== Whole-cell proteome of mouse bone marrow-derived macrophages across GCN2 genotype and LPS + IFNγ activation (rows 1–388 of 8149) ==

Bone marrow cells from wild-type and GCN2-deficient mice were differentiated into macrophages, and the cells were profiled either untreated or after stimulation with lipopolysaccharide and interferon-γ. This stimulus produces classically activated, inflammatory macrophages. GCN2 senses stress and limits translation by phosphorylating the initiation factor eIF2α.

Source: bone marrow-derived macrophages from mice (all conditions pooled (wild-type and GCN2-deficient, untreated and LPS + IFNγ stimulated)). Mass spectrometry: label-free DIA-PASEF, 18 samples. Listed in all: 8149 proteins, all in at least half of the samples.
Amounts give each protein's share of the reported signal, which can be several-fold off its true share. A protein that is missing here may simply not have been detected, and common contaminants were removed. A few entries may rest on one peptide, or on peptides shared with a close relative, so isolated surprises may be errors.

Pyruvate kinase PKM (Pkm): 1.4%; Annexin A5 (Anxa5): 0.88%; Actin, cytoplasmic 1 (Actb): 0.82%; Histone H1.3 (H1-3): 0.77%; Peroxiredoxin-1 (Prdx1): 0.76%; Plastin-2 (Lcp1): 0.68%; Histone H4 (H4c1): 0.67%; L-lactate dehydrogenase A chain (Ldha): 0.66%; Vimentin (Vim): 0.63%; Phosphoglycerate kinase 1 (Pgk1): 0.63%; Profilin-1 (Pfn1): 0.58%; Glyceraldehyde-3-phosphate dehydrogenase (Gapdh): 0.57%; Prosaposin (Psap): 0.55%; Cofilin-1 (Cfl1): 0.53%; Fructose-bisphosphate aldolase A (Aldoa): 0.48%; Galectin-3 (Lgals3): 0.48%; Creatine kinase B-type (Ckb): 0.47%; Histone H1.5 (H1-5): 0.44%; Heat shock cognate 71 kDa protein (Hspa8): 0.43%; Histone H1.4 (H1-4): 0.41%; Histone H2B type 1-F/J/L (H2bc7/H2bc3/H2bc12/…): 0.41%; Heat shock protein HSP 90-beta (Hsp90ab1): 0.41%; Lysozyme C-2 (Lyz2): 0.39%; Cathepsin S (Ctss): 0.38%; Elongation factor 1-alpha 1 (Eef1a1): 0.37%; Macrosialin (Cd68): 0.36%; Radixin (Rdx): 0.36%.
Histone H2A type 1-B (H2ac4/H2ac6/H2ac7/…): 0.35%; Tubulin alpha-1A chain (Tuba1a): 0.35%; Endoplasmin (Hsp90b1): 0.34%; Tubulin beta-4B chain (Tubb4b): 0.34%; AHNAK nucleoprotein (desmoyokin) (Ahnak): 0.33%; Heterogeneous nuclear ribonucleoproteins A2/B1 (Hnrnpa2b1): 0.32%; Alpha-enolase (Eno1): 0.32%; Cytosolic non-specific dipeptidase (Cndp2): 0.31%; Triosephosphate isomerase (Tpi1): 0.3%; Calmodulin-1 (Calm1/Calm2/Calm3): 0.3%; ATP synthase F(1) complex catalytic subunit beta, mitochondrial (Atp5f1b): 0.29%; Macrophage-capping protein (Capg): 0.29%; 14-3-3 protein zeta/delta (Ywhaz): 0.29%; Peptidyl-prolyl cis-trans isomerase A (Ppia): 0.29%; 6-phosphogluconate dehydrogenase, decarboxylating (Pgd): 0.29%; Retinoic acid receptor responder protein 2 (Rarres2): 0.26%; Fatty acid-binding protein 5 (Fabp5): 0.26%; Large ribosomal subunit protein uL15 (Rpl27a): 0.24%; 10 kDa heat shock protein, mitochondrial (Hspe1): 0.24%; Aldehyde dehydrogenase, mitochondrial (Aldh2): 0.23%; GTP-binding nuclear protein Ran (Ran): 0.22%; Transketolase (Tkt): 0.22%; Macrophage-expressed gene 1 protein (Mpeg1): 0.22%; Endoplasmic reticulum chaperone BiP (Hspa5): 0.22%; Galectin-1 (Lgals1): 0.22%; Small ribosomal subunit protein eS19 (Rps19): 0.22%; Chloride intracellular channel protein 1 (Clic1): 0.22%.
Annexin A2 (Anxa2): 0.22%; Macrophage migration inhibitory factor (Mif): 0.21%; Thioredoxin (Txn): 0.21%; Myosin light polypeptide 6 (Myl6): 0.21%; ADP/ATP translocase 2 (Slc25a5): 0.21%; Transgelin-2 (Tagln2): 0.21%; snRNA-activating protein complex subunit 4 (Snapc4): 0.21%; Annexin A4 (Anxa4): 0.21%; Proteasome activator complex subunit 1 (Psme1): 0.21%; Peroxiredoxin-5, mitochondrial (Prdx5): 0.21%; Phosphoglycerate mutase 1 (Pgam1): 0.2%; Synaptic vesicle membrane protein VAT-1 homolog (Vat1): 0.2%; Cathepsin B (Ctsb): 0.2%; Tubulin beta-5 chain (Tubb5): 0.2%; Lysosome-associated membrane glycoprotein 2 (Lamp2): 0.19%; Small ribosomal subunit protein eS4 (Rps4x): 0.19%; Elongation factor 2 (Eef2): 0.19%; Cathepsin D (Ctsd): 0.19%; Moesin (Msn): 0.19%; Transmembrane glycoprotein NMB (Gpnmb): 0.18%; Protein disulfide-isomerase A3 (Pdia3): 0.18%; Calreticulin (Calr): 0.18%; UDP-N-acetylhexosamine pyrophosphorylase-like protein 1 (Uap1l1): 0.18%; Transitional endoplasmic reticulum ATPase (Vcp): 0.18%; ATP synthase F(1) complex subunit alpha, mitochondrial (Atp5f1a): 0.17%; NPC intracellular cholesterol transporter 2 (Npc2): 0.16%; Bleomycin hydrolase (Blmh): 0.16%.
Monocyte differentiation antigen CD14 (Cd14): 0.16%; Coactosin-like protein (Cotl1): 0.16%; Filamin-A (Flna): 0.16%; Small ribosomal subunit protein uS3 (Rps3): 0.16%; Ras-related C3 botulinum toxin substrate 1 (Rac1): 0.16%; Progranulin (Grn): 0.16%; Small ribosomal subunit protein eS8 (Rps8): 0.15%; Ubiquitin-like protein ISG15 (Isg15): 0.15%; Death domain-containing 1 (Dthd1): 0.15%; Aminopeptidase N (Anpep): 0.15%; Large ribosomal subunit protein eL18 (Rpl18): 0.15%; Dedicator of cytokinesis protein 10 (Dock10): 0.15%; Heterogeneous nuclear ribonucleoproteins C1/C2 (Hnrnpc): 0.15%; Rho GDP-dissociation inhibitor 1 (Arhgdia): 0.15%; Aldo-keto reductase family 1 member A1 (Akr1a1): 0.15%; S-formylglutathione hydrolase (Esd): 0.15%; Poly(rC)-binding protein 1 (Pcbp1): 0.15%; Ras GTPase-activating-like protein IQGAP1 (Iqgap1): 0.14%; Malate dehydrogenase, mitochondrial (Mdh2): 0.14%; Ferritin heavy chain (Fth1): 0.14%; Serpin B6 (Serpinb6): 0.14%; Tubulin beta-2A chain (Tubb2a): 0.14%; Calnexin (Canx): 0.14%; Transaldolase (Taldo1): 0.14%; Coronin-1A (Coro1a): 0.14%; Protein S100-A4 (S100a4): 0.14%; Ribonuclease inhibitor (Rnh1): 0.14%.
Actin-related protein 3 (Actr3): 0.14%; Peroxiredoxin-6 (Prdx6): 0.14%; Actin-related protein 2/3 complex subunit 3 (Arpc3): 0.14%; Stathmin (Stmn1): 0.14%; EF-hand domain-containing protein D2 (Efhd2): 0.13%; Transforming protein RhoA (Rhoa): 0.13%; Annexin A1 (Anxa1): 0.13%; Protein S100-A6 (S100a6): 0.13%; Small ribosomal subunit protein eS6 (Rps6): 0.13%; Cystatin-B (Cstb): 0.13%; Rab GDP dissociation inhibitor beta (Gdi2): 0.13%; Gelsolin (Gsn): 0.13%; Actin-related protein 2/3 complex subunit 4 (Arpc4): 0.13%; SH3 domain-binding glutamic acid-rich-like protein 3 (Sh3bgrl3): 0.13%; Small ribosomal subunit protein uS5 (Rps2): 0.13%; Endoplasmic reticulum resident protein 29 (Erp29): 0.13%; Heterogeneous nuclear ribonucleoprotein U (Hnrnpu): 0.13%; Glucose-6-phosphate 1-dehydrogenase X (G6pdx): 0.13%; Nicotinamide phosphoribosyltransferase (Nampt): 0.12%; Heterogeneous nuclear ribonucleoprotein K (Hnrnpk): 0.12%; Small ribosomal subunit protein RACK1 (Rack1): 0.12%; Prelamin-A/C (Lmna): 0.12%; Large ribosomal subunit protein uL4 (Rpl4): 0.12%; V-type proton ATPase catalytic subunit A (Atp6v1a): 0.12%; KxDL motif-containing protein 1 (Kxd1): 0.12%; Beta-glucuronidase (Gusb): 0.12%; Lysosomal acid lipase/cholesteryl ester hydrolase (Lipa): 0.12%.
UMP-CMP kinase (Cmpk1): 0.12%; Heat shock protein HSP 90-alpha (Hsp90aa1): 0.12%; Flavin reductase (NADPH) (Blvrb): 0.12%; Small ribosomal subunit protein uS8 (Rps15a): 0.12%; Polyadenylate-binding protein 1 (Pabpc1): 0.12%; Cathepsin Z (Ctsz): 0.11%; Extended synaptotagmin-1 (Esyt1): 0.11%; Aldo-keto reductase family 1 member B1 (Akr1b1): 0.11%; Protein disulfide-isomerase (P4hb): 0.11%; Adapter Sh3bgrl (Sh3bgrl): 0.11%; Actin, alpha skeletal muscle (Acta1): 0.11%; Adenylyl cyclase-associated protein 1 (Cap1): 0.11%; Complement C3 (C3): 0.11%; Ras-related protein Rab-11B (Rab11b): 0.11%; Cell division control protein 42 homolog (Cdc42): 0.11%; Nucleolin (Ncl): 0.11%; Sp110 nuclear body protein (Sp110): 0.11%; Ras-related protein Rab-7a (Rab7a): 0.11%; Reticulon-4 (Rtn4): 0.11%; Lysosome-associated membrane glycoprotein 1 (Lamp1): 0.11%; Malate dehydrogenase, cytoplasmic (Mdh1): 0.11%; WD repeat-containing protein 1 (Wdr1): 0.11%; F-actin-capping protein subunit beta (Capzb): 0.1%; Small ribosomal subunit protein uS13 (Rps18): 0.1%; Integrin beta-2 (Itgb2): 0.1%; Annexin A3 (Anxa3): 0.1%; Large ribosomal subunit protein eL15 (Rpl15): 0.1%.
Eukaryotic initiation factor 4A-I (Eif4a1): 0.1%; 14-3-3 protein epsilon (Ywhae): 0.1%; Macrophage immunometabolism regulator (Macir): 0.1%; Proteasome subunit alpha type-7 (Psma7): 0.098%; Protein S100-A10 (S100a10): 0.097%; Annexin A6 (Anxa6): 0.097%; Large ribosomal subunit protein eL8 (Rpl7a): 0.096%; Small ribosomal subunit protein uS2 (Rpsa): 0.096%; Aspartate aminotransferase, mitochondrial (Got2): 0.096%; Small ribosomal subunit protein uS11 (Rps14): 0.096%; Heterogeneous nuclear ribonucleoprotein A3 (Hnrnpa3): 0.096%; Small ribosomal subunit protein eS28 (Rps28): 0.095%; Histone H2A.Z (H2az1/H2az2): 0.095%; Small ribosomal subunit protein eS12 (Rps12): 0.095%; Thymosin beta-4 (Tmsb4x): 0.095%; Small ribosomal subunit protein eS21 (Rps21): 0.095%; Actin-related protein 2/3 complex subunit 5 (Arpc5): 0.094%; Plectin (Plec): 0.094%; Alpha-actinin-4 (Actn4): 0.094%; Superoxide dismutase [Cu-Zn] (Sod1): 0.093%; Dolichyl-diphosphooligosaccharide--protein glycosyltransferase subunit 1 (Rpn1): 0.093%; Heat shock 70 kDa protein 1-like (Hspa1l): 0.093%; UMP-CMP kinase 2, mitochondrial (Cmpk2): 0.092%; V-type proton ATPase subunit d 1 (Atp6v0d1): 0.092%; Prothymosin alpha (Ptma): 0.091%; Small ribosomal subunit protein uS7 (Rps5): 0.091%; Nucleoside diphosphate kinase A (Nme1): 0.091%.
Large ribosomal subunit protein uL10 (Rplp0): 0.09%; Small ribosomal subunit protein uS9 (Rps16): 0.09%; Cis-aconitate decarboxylase (Acod1): 0.09%; Talin-1 (Tln1): 0.09%; Small ribosomal subunit protein eS1 (Rps3a): 0.09%; Large ribosomal subunit protein eL6 (Rpl6): 0.089%; Arachidonate 5-lipoxygenase-activating protein (Alox5ap): 0.088%; Large ribosomal subunit protein eL27 (Rpl27): 0.088%; T-complex protein 1 subunit alpha (Tcp1): 0.087%; IQ domain-containing protein F3 (Iqcf3): 0.087%; Plasma protease C1 inhibitor (Serping1): 0.087%; Cytochrome c oxidase subunit 2 (Mtco2): 0.087%; Elongation factor 1-gamma (Eef1g): 0.087%; Large ribosomal subunit protein eL22 (Rpl22): 0.086%; Biliverdin reductase A (Blvra): 0.086%; ATP synthase F(0) complex subunit f, mitochondrial (Atp5mf): 0.086%; Dihydropyrimidinase-related protein 2 (Dpysl2): 0.085%; Adenosine 5'-monophosphoramidase HINT1 (Hint1): 0.085%; Clathrin light chain (Clta): 0.085%; Non-selective voltage-gated ion channel VDAC2 (Vdac2): 0.085%; Catalase (Cat): 0.084%; Actin-related protein 2 (Actr2): 0.084%; Tyrosine-protein phosphatase non-receptor type 6 (Ptpn6): 0.084%; Large ribosomal subunit protein uL22 (Rpl17): 0.084%; V-type proton ATPase subunit B, brain isoform (Atp6v1b2): 0.083%; Tapasin (Tapbp): 0.083%; T-complex protein 1 subunit gamma (Cct3): 0.082%.
Serine/arginine-rich splicing factor 1 (Srsf1): 0.082%; Isocitrate dehydrogenase [NADP] cytoplasmic (Idh1): 0.082%; ATPase family gene 2 protein homolog A (Afg2a): 0.082%; Disabled homolog 2 (Dab2): 0.081%; Peptidyl-prolyl cis-trans isomerase FKBP2 (Fkbp2): 0.08%; 14-3-3 protein eta (Ywhah): 0.08%; Activator of 90 kDa heat shock protein ATPase homolog 1 (Ahsa1): 0.08%; Elongation factor 1-delta (Eef1d): 0.079%; Deoxynucleoside triphosphate triphosphohydrolase SAMHD1 (Samhd1): 0.079%; Histone H3.3C (H3-5/H3c1/H3c2/…): 0.079%; Small ribosomal subunit protein eS27-like (Rps27l): 0.078%; Protein-glutamine gamma-glutamyltransferase 2 (Tgm2): 0.078%; Endoplasmic reticulum metallopeptidase 1 (Ermp1): 0.078%; Guanine nucleotide-binding protein G(I)/G(S)/G(T) subunit beta-2 (Gnb2): 0.078%; Tumor protein D52 (Tpd52): 0.077%; Cytochrome c oxidase subunit 6B1 (Cox6b1): 0.077%; Metal cation symporter ZIP8 (Slc39a8): 0.076%; Leucine-rich repeat-containing protein 59 (Lrrc59): 0.076%; Tropomyosin alpha-1 chain (Tpm1): 0.076%; Proteolipid protein 2 (Plp2): 0.074%; Small ribosomal subunit protein uS15 (Rps13): 0.074%; 4-trimethylaminobutyraldehyde dehydrogenase (Aldh9a1): 0.074%; Large ribosomal subunit protein P2 (Rplp2): 0.073%; Aminopeptidase B (Rnpep): 0.073%; Small ribosomal subunit protein eS7 (Rps7): 0.072%; Epithelial membrane protein 3 (Emp3): 0.072%; Sorting nexin-3 (Snx3): 0.072%.
Transforming growth factor-beta receptor-associated protein 1 (Tgfbrap1): 0.072%; Probable ATP-dependent RNA helicase DDX5 (Ddx5): 0.072%; Peptidyl-prolyl cis-trans isomerase B (Ppib): 0.071%; Protein Niban 2 (Niban2): 0.071%; Myosin-9 (Myh9): 0.071%; Large ribosomal subunit protein uL6 (Rpl9): 0.071%; Transmembrane channel-like protein 5 (Tmc5): 0.071%; Spectrin alpha chain, non-erythrocytic 1 (Sptan1): 0.071%; Stress-induced-phosphoprotein 1 (Stip1): 0.07%; Ferritin (Ftl1): 0.07%; Prohibitin 1 (Phb1): 0.07%; Poly(rC)-binding protein 2 (Pcbp2): 0.07%; Sorting nexin-2 (Snx2): 0.07%; Citrate synthase, mitochondrial (Cs): 0.07%; Prostaglandin E synthase 3 (Ptges3): 0.07%; Sorting nexin-1 (Snx1): 0.07%; High affinity immunoglobulin epsilon receptor subunit gamma (Fcer1g): 0.069%; Histone-binding protein RBBP7 (Rbbp7): 0.069%; Signal transducer and activator of transcription (Stat1): 0.069%; Phosphatidylethanolamine-binding protein 1 (Pebp1): 0.068%; Small ribosomal subunit protein eS25 (Rps25): 0.068%; ADP/ATP translocase 1 (Slc25a4): 0.068%; Actin-related protein 2/3 complex subunit 2 (Arpc2): 0.068%; Aconitate hydratase, mitochondrial (Aco2): 0.068%; Large ribosomal subunit protein uL30 (Rpl7): 0.067%; Chloride intracellular channel protein 4 (Clic4): 0.067%; Intercellular adhesion molecule 1 (Icam1): 0.067%.
Barrier-to-autointegration factor (Banf1): 0.067%; Acidic leucine-rich nuclear phosphoprotein 32 family member B (Anp32b): 0.066%; BTB/POZ domain-containing protein KCTD12 (Kctd12): 0.066%; Destrin (Dstn): 0.066%; Small nuclear ribonucleoprotein Sm D3 (Snrpd3): 0.065%; H-2 class I histocompatibility antigen, D-K alpha chain (H2-D1): 0.065%; Core histone macro-H2A.1 (Macroh2a1): 0.065%; Heterogeneous nuclear ribonucleoprotein Q (Syncrip): 0.065%; Large ribosomal subunit protein uL2 (Rpl8): 0.065%; Tubulin alpha-4A chain (Tuba4a): 0.064%; Hexokinase-3 (Hk3): 0.064%; Cytochrome c oxidase subunit 7A2, mitochondrial (Cox7a2): 0.064%; Lamina-associated polypeptide 2, isoforms beta/delta/epsilon/gamma (Tmpo): 0.064%; Glutathione S-transferase Mu 1 (Gstm1): 0.064%; 116 kDa U5 small nuclear ribonucleoprotein component (Eftud2): 0.064%; Large ribosomal subunit protein uL24 (Rpl26): 0.064%; Stress-70 protein, mitochondrial (Hspa9): 0.063%; Hypoxanthine-guanine phosphoribosyltransferase (Hprt1): 0.063%; Transcription elongation factor SPT6 (Supt6h): 0.062%; 14-3-3 protein gamma (Ywhag): 0.062%; Actin, cytoplasmic 2 (Actg1): 0.062%; Pleckstrin homology domain-containing family H member 2 (Plekhh2): 0.062%; Sodium/potassium-transporting ATPase subunit beta-2 (Atp1b2): 0.062%; Parkinson disease protein 7 homolog (Park7): 0.061%; Peroxiredoxin-2 (Prdx2): 0.061%; Platelet glycoprotein 4 (Cd36): 0.061%; Clathrin heavy chain 1 (Cltc): 0.061%.
Solute carrier family 25 member 3 (Slc25a3): 0.06%; Cytoplasmic dynein 1 heavy chain 1 (Dync1h1): 0.06%; Beta-hexosaminidase subunit beta (Hexb): 0.06%; Calpain small subunit 1 (Capns1): 0.06%; Proliferating cell nuclear antigen (Pcna): 0.06%; Large ribosomal subunit protein eL31 (Rpl31): 0.06%; Hematopoietic lineage cell-specific protein (Hcls1): 0.06%; Neutrophil cytosol factor 2 (Ncf2): 0.059%; Ubiquitin-like modifier-activating enzyme 1 (Uba1): 0.059%; Fermitin family homolog 3 (Fermt3): 0.059%; Retinoid-inducible serine carboxypeptidase (Scpep1): 0.059%; Large ribosomal subunit protein eL13 (Rpl13): 0.059%; Large ribosomal subunit protein uL14 (Rpl23): 0.058%; Tropomyosin alpha-3 chain (Tpm3): 0.058%; Glutathione S-transferase omega-1 (Gsto1): 0.058%; Protein disulfide-isomerase A6 (Pdia6): 0.058%; Thymocyte nuclear protein 1 (Thyn1): 0.058%; Serine/threonine-protein phosphatase 2A catalytic subunit alpha isoform (Ppp2ca): 0.058%; T-complex protein 1 subunit beta (Cct2): 0.057%; Lysosomal protective protein (Ctsa): 0.057%; Purine nucleoside phosphorylase (Pnp): 0.057%; Apoptosis-associated speck-like protein containing a CARD (Pycard): 0.057%; Ubiquitin-conjugating enzyme E2 variant 1 (Ube2v1): 0.057%; Heterogeneous nuclear ribonucleoprotein F (Hnrnpf): 0.057%; Glucosidase 2 subunit beta (Prkcsh): 0.057%; Trehalase (Treh): 0.057%; Small ribosomal subunit protein uS10 (Rps20): 0.057%.
Myosin-1F-like protein (Myo1f): 0.057%; Small ribosomal subunit protein uS4 (Rps9): 0.056%; Vacuolar protein sorting-associated protein 26A (Vps26a): 0.056%; Heterogeneous nuclear ribonucleoprotein D0 (Hnrnpd): 0.056%; NADH-cytochrome b5 reductase 3 (Cyb5r3): 0.056%; Ubiquitin-conjugating enzyme E2 L3 (Ube2l3): 0.056%; Vacuolar protein sorting-associated protein 35 (Vps35): 0.056%; D-3-phosphoglycerate dehydrogenase (Phgdh): 0.056%; TAR DNA-binding protein 43 (Tardbp): 0.055%; Ras-related C3 botulinum toxin substrate 2 (Rac2): 0.055%; Proteasome subunit alpha type-4 (Psma4): 0.055%; Ubiquitin-conjugating enzyme E2 N (Ube2n): 0.055%; CYFIP-related Rac1 interactor B (Cyrib): 0.055%; Translationally-controlled tumor protein (Tpt1): 0.055%; Galectin-3-binding protein (Lgals3bp): 0.054%; Glyceraldehyde-3-phosphate dehydrogenase (Gm3839): 0.054%; Small ribosomal subunit protein uS17 (Rps11): 0.054%; NADPH--cytochrome P450 reductase (Por): 0.054%; 55 kDa erythrocyte membrane protein (Mpp1): 0.054%; Large ribosomal subunit protein eL36 (Rpl36): 0.054%; T-complex protein 1 subunit zeta (Cct6a): 0.054%; Large ribosomal subunit protein uL13 (Rpl13a): 0.054%; High mobility group protein B1 (Hmgb1): 0.054%; Receptor-type tyrosine-protein phosphatase C (Ptprc): 0.053%; Large ribosomal subunit protein eL19 (Rpl19): 0.053%; Ribosomal protein (Rpl10a): 0.053%; RNA-binding protein FUS (Fus): 0.053%.
Large ribosomal subunit protein eL24 (Rpl24): 0.053%; Neutral cholesterol ester hydrolase 1 (Nceh1): 0.053%; von Willebrand factor A domain-containing protein 5A (Vwa5a): 0.053%; Heterogeneous nuclear ribonucleoprotein M (Hnrnpm): 0.053%; Ras-related protein Rap-1A (Rap1a): 0.053%; Sodium/potassium-transporting ATPase subunit alpha-1 (Atp1a1): 0.053%; Rho-related GTP-binding protein RhoG (Rhog): 0.052%; Aspartate aminotransferase, cytoplasmic (Got1): 0.052%; Proteasome subunit alpha type-3 (Psma3): 0.052%; Annexin A7 (Anxa7): 0.052%; T-complex protein 1 subunit theta (Cct8): 0.052%; Glutamate dehydrogenase 1, mitochondrial (Glud1): 0.052%; Prolow-density lipoprotein receptor-related protein 1 (Lrp1): 0.052%; Protein disulfide-isomerase A4 (Pdia4): 0.052%; Beta-hexosaminidase subunit alpha (Hexa): 0.051%; Dihydrolipoyllysine-residue succinyltransferase component of 2-oxoglutarate dehydrogenase complex, mitochondrial (Dlst): 0.051%; Large ribosomal subunit protein eL38 (Rpl38): 0.051%; ATP synthase F(0) complex subunit 8 (Mtatp8): 0.051%; 60 kDa heat shock protein, mitochondrial (Hspd1): 0.051%; EH domain-containing protein 4 (Ehd4): 0.051%; Splicing factor, proline- and glutamine-rich (Sfpq): 0.05%; Guanine nucleotide-binding protein G(I)/G(S)/G(O) subunit gamma-2 (Gng2): 0.05%; Sorting nexin-5 (Snx5): 0.05%; Lamin-B1 (Lmnb1): 0.05%; Succinyl-CoA:3-ketoacid coenzyme A transferase 1, mitochondrial (Oxct1): 0.05%; Trifunctional enzyme subunit beta, mitochondrial (Hadhb): 0.05%; Cytochrome b5 (Cyb5a): 0.05%.
Cytochrome c oxidase subunit 4 isoform 1, mitochondrial (Cox4i1): 0.05%; Electron transfer flavoprotein subunit beta (Etfb): 0.05%; Myosin, light chain 12A, regulatory, non-sarcomeric (Myl12a): 0.05%; Large ribosomal subunit protein uL23 (Rpl23a): 0.049%; Sodium/potassium-transporting ATPase subunit beta-3 (Atp1b3): 0.049%; Ras-related protein Rab-1A (Rab1a): 0.049%; Hexokinase-1 (Hk1): 0.049%; Large ribosomal subunit protein eL33 (Rpl35a): 0.049%; Staphylococcal nuclease domain-containing protein 1 (Snd1): 0.049%; ATP synthase F(1) complex subunit gamma, mitochondrial (Atp5f1c): 0.049%.

The most abundant proteins are typical of cultured macrophages: glycolytic enzymes (pyruvate kinase, lactate dehydrogenase A, phosphoglycerate kinase 1, aldolase A, GAPDH), actin-regulating proteins such as plastin-2, profilin-1 and cofilin-1, and myeloid and lysosomal markers including CD68, lysozyme C-2, cathepsin S and prosaposin. The profile combines both genotypes and both activation states, so it reflects an average across conditions.